Title: Metabolites identified in Escherichia coli W3110 cultures at logarithmic and stationary phase

Escherichia coli K-12 strain W3110 was grown in culture and sampled in logarithmic phase at 5 hours and in stationary phase at 24 hours. Intracellular and extracellular metabolite extracts were analysed by liquid chromatography with tandem mass spectrometry in negative ionisation mode. Compounds were named by matching their fragment spectra to reference libraries, with both growth phases pooled.

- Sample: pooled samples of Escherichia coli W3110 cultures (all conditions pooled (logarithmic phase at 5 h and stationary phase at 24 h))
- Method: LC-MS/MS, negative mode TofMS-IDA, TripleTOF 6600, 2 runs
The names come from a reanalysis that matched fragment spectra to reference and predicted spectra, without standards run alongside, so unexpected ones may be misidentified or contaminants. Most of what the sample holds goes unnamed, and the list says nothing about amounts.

molecule,runs_found_in
Glutamic acid,2/2
N8-Acetylspermidine,2/2
Spermidine,2/2
Pantothenic acid,1/2

The polyamine spermidine appears alongside N8-acetylspermidine, its acetylated form; in E. coli, acetylation of spermidine is a recognised way of lowering free polyamine levels. Glutamic acid, a central nitrogen carrier and a major intracellular anion in E. coli, was matched in both runs. Pantothenic acid, the vitamin precursor of coenzyme A, is made by E. coli but may also come from the growth medium.